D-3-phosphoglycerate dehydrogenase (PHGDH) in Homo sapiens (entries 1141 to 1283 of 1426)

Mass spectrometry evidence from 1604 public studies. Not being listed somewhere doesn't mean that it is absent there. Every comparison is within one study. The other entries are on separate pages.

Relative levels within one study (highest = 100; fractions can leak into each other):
- pancreatic stellate cells 100, PANC-1 and stellate cell co-culture 49, PANC-1 cells 40
- CaOV3 cells 100, NIH:OVCAR-3 cells 82, OVSAHO cells 67, A2780 cells 62, down to JHOC-5 cells 1
- gastric tumor stroma 100, gastric tumor tissue immune cells 47, gastric tumor tissue 35
- fractions of neural stem cells: cytosol 100, whole 87, nucleus 26
- T47D cells mitochondria 100, MCF-12F cells mitochondria 23, MDA-MB-231 cells mitochondria 13
- MCF10A cells 100, BT-549 cells 85, MDA-MB-231 cells 5
- fractions of HEK293T cells: whole 100, microsomes 77, REEP5-positive ER membrane vesicles 30
- fractions of HEK293T cells: whole 100, microsomes 73, SEC61b-positive ER membrane vesicles 45

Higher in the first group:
- human A375 melanoma cells; vemurafenib (24 h) vs untreated: 1.7-fold (n=3)
- human A549 lung adenocarcinoma cells pre-treated with interferon alpha; RTCB knockout vs non-targeting control, both pre-treated with interferon alpha: 2.2-fold (n=4)
- human A549-ACE2 cells; tubercidin vs DMSO, SARS-CoV infected: 1.6-fold (n=4)
- human A549-ACE2 cells; tubercidin vs DMSO, SARS-CoV-2 infected: 1.6-fold (n=4)
- differentiated polarized monolayers of human ARPE-19 cells; LPS (24 h) vs untreated: 1.4-fold (n=3)
- primary B cells isolated from human peripheral blood and cultured; EBV infection (2 days) vs uninfected: 2.2-fold (n=3)
- primary B cells isolated from human peripheral blood and cultured; EBV infection (4 days) vs uninfected: 5.7-fold (n=3)
- primary B cells isolated from human peripheral blood and cultured; EBV infection (7 days) vs uninfected: 5.3-fold (n=3)
- primary B cells isolated from human peripheral blood and cultured; EBV infection (14 days) vs uninfected: 4.4-fold (n=3)
- primary B cells isolated from human peripheral blood and cultured; EBV infection (28 days) vs uninfected: 7-fold (n=3)
- concentrated conditioned medium of human bone marrow-derived multipotent stromal cells cultured in serum-free medium; CHIR99021 vs untreated: 2-fold (n=4)
- human Calu-3 cells; SARS-CoV-2 infection (24 h) vs mock: 1.8-fold (n=3)
- primary chronic lymphocytic leukemia B cells from peripheral blood of patients, cultured ex vivo; 48 h after BCR stimulation vs before stimulation: 66-fold (n=6)
- primary chronic lymphocytic leukemia B cells from peripheral blood of patients, cultured ex vivo; 96 h after BCR stimulation vs before stimulation: 77-fold (n=6)
- human CRL-1620 brain cancer cells; Plasmax vs DMEM culture medium: 1.6-fold (n=3)
- human neocortex-derived neuroepithelial stem cell cultures; 30 days of differentiation vs undifferentiated stem cells: 1.8-fold (n=3)
- human neocortex-derived neuroepithelial stem cell cultures; 90 days of differentiation vs undifferentiated stem cells: 2-fold (n=3)
- human DU145 prostate cancer cells; GC7 vs untreated: 1.5-fold (n=3)
- FACS-sorted erythroid cells from in vitro differentiation of human CD34+ hematopoietic stem and progenitor cells; orthochromatic stage vs polychromatophilic stage: 1.7-fold (n=4)
- culture medium of human HaCaT keratinocytes; V8 protease (24 h) vs vehicle control: 1.5-fold (n=5)
- human HAP1 cells; USP18 knockout vs wild type, both treated with IFN: 1.6-fold (n=3)
- human HCT116 cells with auxin-inducible degron-tagged UPF1; auxin-induced UPF1 depletion (24 h) vs DMSO: 1.7-fold (n=4)
- left ventricular heart tissue of humans; Barth syndrome vs non-failing donors: 5.7-fold (n=13)
- crude chromatin fraction of human HEK293 cells; heat shock vs control: 2.2-fold (n=3)
- crude chromatin fraction of human HEK293 cells; heat shock followed by recovery vs control: 2.2-fold (n=3)
- human HEK293 cells; MRPS27 knockout vs wild type: 2-fold (n=4)
- human HEK293 cells; MRPS31 knockout vs wild type: 2.5-fold (n=4)
- human HEK293 Flp-In T-REx cells; ATP5MG-tFT vs ILE-Deg-tFT expression: 1.6-fold (n=4)
- human HEK293 cells; MVO26630 (AEP inhibitor, 24 h) vs untreated: 1.8-fold (n=3)
- human HEK293 cells; MFN2 knockout vs wild type: 1.6-fold (n=5)
- human HEK293 wild-type cells; hypoxia (1% O2, 1 week) vs normoxia (21% O2): 1.5-fold (n=3)
- human HEK cells with inducible His-tagged SPG7; doxycycline-induced SPG7 E409Q vs uninduced (DMSO): 1.7-fold (n=5)
- human HEK293T cells; DMAC1 knockout vs wild type: 1.5-fold (n=3)
- human HEK293T cells; ATP5PD knockout vs wild type: 1.5-fold (n=3)
- human Hep3B hepatoma cells with endogenous PNPLA3 (HiBiT-tagged); PNPLA3-I148M vs wild-type PNPLA3: 2.2-fold (n=8)
- human Hep3B hepatoma cells with endogenous PNPLA3 (HiBiT-tagged); PNPLA3-I148M vs wild-type PNPLA3, both treated with oleic acid for 16 h: 2.4-fold (n=8)
- human HT29 colorectal cancer cells; PHD2 and GSTP1 double knockout vs control: 2.1-fold (n=3)
- human HT-29 colorectal adenocarcinoma cells; 25 µM mitragynine (24 h) vs DMSO vehicle: 2.4-fold (n=5)
- human HT-29 colorectal adenocarcinoma cells; 50 µM mitragynine (24 h) vs DMSO vehicle: 2.1-fold (n=5)
- human Huh7 hepatoma cells; SARS-CoV infection (24 h) vs mock: 1.3-fold (n=3)
- human Huh7 hepatoma cells; SARS-CoV infection (48 h) vs mock: 1.3-fold (n=3)
- polysomes isolated from human Huh7 cells; poliovirus (4 h) vs mock: 7.7-fold (n=3)
- secretome (conditioned medium) of human Huh-7 cells; 5 uM alpha-amanitin (24 h) vs DMSO control: 1.4-fold (n=2)
- human Huh7 cells; 10 µM DUBTAC A1 (48 h) vs DMSO: 1.6-fold (n=3)
- human imBMEP-A immortalized bone marrow erythroid progenitor cells; day 7 vs day 0 of differentiation: 1.9-fold (n=8)
- proliferative early-passage human IMR90 lung fibroblasts; serum starvation (0.01% FBS, 1 day) vs complete medium: 3.2-fold (n=3)
- human H9 embryonic stem cell-derived induced neurons at day 20 of differentiation; ATG12 knockout vs wild type: 1.5-fold (n=4)
- human induced pluripotent stem cells 201B7 vs human dermal fibroblasts HDF1388 in culture; iPSC 201B7 vs parental dermal fibroblasts: 2-fold (n=3)
- intestinal biopsies (ileum or colon) from newly diagnosed, treatment-naive patients and healthy controls; Crohn's disease vs healthy control: 2.3-fold (n=67)
- human K029A melanoma cells; chronic BRAF-inhibitor resistant vs parental, both DMSO-treated: 1.4-fold (n=3)
- human K562 cells with SNORD127 gene inactivated; PMA vs untreated, in SNORD127-inactivated cells: 1.9-fold (n=3)
- human K562 cells with SNORD98 gene inactivated; PMA vs untreated, in SNORD98-inactivated cells: 1.7-fold (n=4)
- human K562 cells with SNORD91A gene inactivated; PMA vs untreated, in SNORD91A-inactivated cells: 1.9-fold (n=4)
- human K562 chronic myeloid leukemia cells and their imatinib-resistant derivative ImR; imatinib-resistant ImR vs parental K562, both drug-free: 1.3-fold (n=4)
- human imatinib-resistant ImR K562 cells transduced with shRNA; LIN28A shRNA knockdown vs scrambled shRNA: 1.4-fold (n=3)
- immortalized human KM155C25 skeletal muscle satellite cells; differentiation day 4 (96 h) vs proliferating myoblasts (day -1): 1.4-fold (n=3)
- RNA-crosslinked protein interphase (OOPS) from human KU812 cells; RUNX1 depletion vs control: 1.8-fold (n=3)
- human LNCaP prostate cancer cells grown as 3D organoids in matrix; apalutamide-resistant vs parental: 1.6-fold (n=4)
- human LNCaP prostate cancer cells vs human RWPE-1 benign prostate epithelial cells; LNCaP prostate cancer cells vs benign RWPE-1 cells, both in MEM: 1.7-fold (n=3)
- early-stage non-small cell lung cancer tumours; squamous cell carcinoma vs adenocarcinoma: 1.7-fold (n=32)
- early-stage non-small cell lung cancer tumours; large cell neuroendocrine carcinoma vs adenocarcinoma: 2.1-fold (n=10)
- primary non-small cell lung tumours from patients; squamous cell carcinoma vs adenocarcinoma: 3.1-fold (n=24)
- laser-microdissected cells from FFPE lymph node tissue of a patient with composite lymphoma; classical Hodgkin lymphoma cells vs germinal centre B cells: 2.8-fold (n=4, technical repeats)
- laser-microdissected cells from FFPE lymph node tissue of a patient with composite lymphoma; classical Hodgkin lymphoma cells vs small lymphocytic lymphoma cells: 3.6-fold (n=4, technical repeats)
- human MCF-7 breast cancer cells; Melbourne Medium vs conventional DMEM, both in 2D culture: 1.8-fold (n=4)
- human MCF7 breast cancer cells; long-term estrogen-deprived (LTED) vs parental, both serum-starved and unstimulated: 2.2-fold (n=3)
- human MCF7 breast cancer cells; long-term estrogen-deprived (LTED) cells in their own estrogen-free medium vs parental cells in normal medium: 1.7-fold (n=3)
- human MCF7 breast cancer cells; long-term estrogen deprivation vs parental regular medium: 1.7-fold (n=3)
- human MDA-MB-231 breast cancer cells; 500 nM HSND80 (24 h) vs DMSO: 4.6-fold (n=4)
- human MDA-MB-231 triple-negative breast cancer cells; TR-57 (150 nM, 48 h) vs DMSO vehicle: 2.5-fold (n=11)
- human MDA-MB-435 cells; CPYPP (10 µM, 24 h) vs untreated: 2-fold (n=2)
- human MP41 uveal melanoma cells expressing Cas9 with a doxycycline-inducible CDS2 sgRNA; doxycycline-induced CDS2 knockout vs DMSO vehicle: 1.4-fold (n=3)
- primary human myotubes differentiated in culture from skeletal muscle myoblasts in serum-free medium; day 10 vs day 1 of differentiation, with IGF1: 1.6-fold (n=4)
- human NCI-H510 small cell lung cancer cells with doxycycline-inducible ONECUT2; ONECUT2 induction with doxycycline vs uninduced: 1.5-fold (n=4)
- human OMM2.5 uveal melanoma cells expressing Cas9 with a doxycycline-inducible CDS2 sgRNA; doxycycline-induced CDS2 knockout vs DMSO vehicle: 1.3-fold (n=3)
- human OVCAR8 ovarian cancer cells; LDN-57444 (10 µM, 48 h) vs DMSO control: 1.6-fold (n=4)
- human pancreatic ductal adenocarcinoma cells; sotorasib plus JWJ-01-306 vs sotorasib alone (3 days): 1.5-fold (n=3)
- human pancreatic ductal adenocarcinoma cells; JWJ-01-306 (5 days) vs DMSO: 1.9-fold (n=3)
- human pancreatic ductal adenocarcinoma cells; sotorasib plus JWJ-01-306 vs sotorasib alone (5 days): 2.2-fold (n=3)
- pancreatic cells differentiated in vitro from human embryonic stem cell line HUES8; day 59 duct-like organoids vs day 13 pancreatic progenitors: 1.7-fold (n=3)
- human PC3 cells; compound T (48 h) vs DMSO: 1.6-fold (n=3)
- neurons differentiated from human pluripotent stem cells; fragile X syndrome vs control: 1.6-fold (n=4)
- human ReNcell neural stem cells differentiated into neurons; day 8 vs day 0 of neuronal induction, 2D culture: 2.2-fold (n=2)
- human ReNcell neural stem cells differentiated into neurons; day 18 vs day 0 of neuronal induction, 2D culture: 2-fold (n=2)
- human ReNcell neural stem cells differentiated into neurons; day 3 vs day 0 of neuronal induction, 3D culture: 1.4-fold (n=2)
- human ReNcell neural stem cells differentiated into neurons; day 8 vs day 0 of neuronal induction, 3D culture: 1.8-fold (n=2)
- human ReNcell neural stem cells differentiated into neurons; day 18 vs day 0 of neuronal induction, 3D culture: 1.8-fold (n=2)
- proteinase K-resistant amyloid-enriched pellet from human RT4 bladder cancer cells; formic acid vs water resuspension of the pellet: 2.3-fold (n=3)
- in vitro differentiated human SGBS adipocytes; 10 µM TBBPA vs DMSO (8 days): 2.2-fold (n=4)
- in vitro differentiated human SGBS adipocytes; 10 µM TCBPA vs DMSO (8 days): 2-fold (n=4)
- human SH-SY5Y neuroblastoma cells; differentiation for 10 days vs undifferentiated, wild type: 1.8-fold (n=3)
- human SK-MEL-2 melanoma cells; CDS2 knockout vs control sgRNA: 1.8-fold (n=4)
- human SNU475 hepatocarcinoma cells; PRDX6 knockout vs wild type: 2.6-fold (n=4)
- sonicate fluid from arthroplasty components removed at revision surgery from people; periprosthetic joint infection vs non-infectious arthroplasty failure: 1.5-fold (n=24)
- human SW620 colorectal adenocarcinoma cells vs human SW480 colorectal adenocarcinoma cells; SW620 vs SW480 cells: 2-fold (n=3)
- laser-microdissected grey matter of temporal cortex from human post-mortem brain; semantic dementia vs non-demented controls: 2.4-fold (n=22)
- post-mortem middle temporal lobe grey matter from human donors; early-onset Alzheimer's disease vs age-matched cognitively unimpaired younger controls: 1.7-fold (n=11)
- human THP-1 cells; Semliki Forest virus infection vs mock: 1.6-fold (n=4)
- extracellular vesicles from human U266 multiple myeloma cells vs extracellular vesicles from human MM.1s multiple myeloma cells; U266 EVs vs MM.1s EVs: 2.3-fold (n=3)
- human U-2 OS osteosarcoma cells; CPSF6 knockdown vs non-silencing control, both at 37 °C: 1.6-fold (n=4)
- human U937 promonocytic cells; DON vs untreated: 1.5-fold (n=3)
- human U937 promonocytic cells; DON plus prostratin vs untreated: 1.5-fold (n=3)
- primary human umbilical vein endothelial cells (HUVEC); 0.5 mM glyoxal (48 h) vs untreated: 1.8-fold (n=4)
- primary human umbilical vein endothelial cells (HUVEC); 1 mM glyoxal (48 h) vs untreated: 1.7-fold (n=4)
- primary human umbilical vein endothelial cells (HUVEC) cultured in vitro; 1 mM glyoxal (48 h) vs untreated: 2-fold (n=4)

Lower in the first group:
- human A1847 ovarian cancer cells; dBET6-resistant vs parental: 1.5-fold (n=4)
- human A1847 ovarian cancer cells; thalidomide-degrader-resistant vs parental: 1.5-fold (n=4)
- human A549 lung carcinoma cells (lysate); actinomycin D + nutlin-3a vs untreated: 1.7-fold (n=3)
- human A549 lung adenocarcinoma cells; bleomycin (60 ug/mL, 72 h) vs DMSO control: 2.2-fold (n=5)
- human A549 lung carcinoma cells; cisplatin vs dimethylformamide vehicle: 1.6-fold (n=5)
- extracellular vesicles isolated from human amniotic fluid; term vs second trimester gestation: 3.1-fold (n=6)
- human bone marrow-derived mesenchymal stromal cells expanded in culture; adipogenic differentiation (14 days) vs undifferentiated: 4-fold (n=5)
- surgically resected breast tissue from patients with triple-negative breast cancer; triple-negative breast tumor vs matched adjacent non-tumor tissue: 1.9-fold (n=9)
- human cerebral organoids derived from stem cells; day 25 vs day 0 of differentiation: 1.4-fold (n=4)
- human cerebral organoids derived from stem cells; day 43 vs day 0 of differentiation: 1.4-fold (n=4)
- human cerebral organoids derived from stem cells; day 70 vs day 0 of differentiation: 1.4-fold (n=4)
- colon tissue of patients with metastatic colorectal cancer; primary colorectal carcinoma vs normal adjacent mucosa: 3.4-fold (n=4)
- cortical neurons differentiated from human induced pluripotent stem cells vs neural progenitor cells differentiated from human induced pluripotent stem cells; neurons vs neural progenitor cells: 2.7-fold (n=6)
- 10-week cortical organoids differentiated from human induced pluripotent stem cells vs human induced pluripotent stem cells (UCLiOO017-A-1 line); cortical organoids (IDMA medium) vs undifferentiated iPSCs: 4.2-fold (n=3)
- 10-week cortical organoids differentiated from human induced pluripotent stem cells vs human induced pluripotent stem cells (UCLiOO017-A-1 line); cortical organoids (BrainPhys medium) vs undifferentiated iPSCs: 4-fold (n=3)
- CT5-3hTERT cancer-associated fibroblast spheroids; everolimus vs DMSO: 1.6-fold (n=3)
- CT5-3hTERT cancer-associated fibroblast spheroids; omipalisib vs DMSO: 1.6-fold (n=3)
- cultured human cells; FBL knockdown vs scrambled control, 96 h: 1.5-fold (n=3)
- adipocytes differentiated in culture from stromal vascular fraction cells of human subcutaneous adipose tissue; rosiglitazone vs solvent control: 2.4-fold (n=7)
- pan-cytokeratin-positive keratinocytes laser-microdissected from FFPE skin biopsies of people; toxic epidermal necrolysis vs healthy skin: 1.8-fold (n=5)
- esophageal biopsies from people; active eosinophilic esophagitis vs controls without active disease: 2.9-fold (n=15)
- esophageal epithelial biopsies from adults; eosinophilic esophagitis vs healthy control: 1.7-fold (n=10)
- human EW-3 Ewing sarcoma cells with doxycycline-inducible EWSR1-ERG shRNA; doxycycline-induced EWSR1-ERG knockdown vs untreated: 1.5-fold (n=3)
- microdissected parenchymal regions of pancreas from pancreatic ductal adenocarcinoma patients; neoplastic parenchyma vs histologically healthy acinar parenchyma: 9.2-fold (n=9)
- human GSC456 glioblastoma stem cells; YRDC knockdown vs control knockdown, both in high threonine medium: 1.4-fold (n=4)
- human HCT116 colorectal cancer cells; BRG1 knockout after 8 months vs early time point: 1.6-fold (n=2)
- human HCT116 colorectal cancer cells; CSC-enriched spheroids in serum-free 3D culture vs adherent parental cells in serum-containing medium: 2.9-fold (n=3)
- human HEK293T cells; chronic heat stress 39 °C for 4 days vs 37 °C, wild type: 1.6-fold (n=3)
- human HEK293T cells; cPDS vs untreated: 1.5-fold (n=5)
- differentiated human HepaRG hepatocyte-like cells; middle-dose deoxynivalenol vs DMSO vehicle: 1.5-fold (n=4)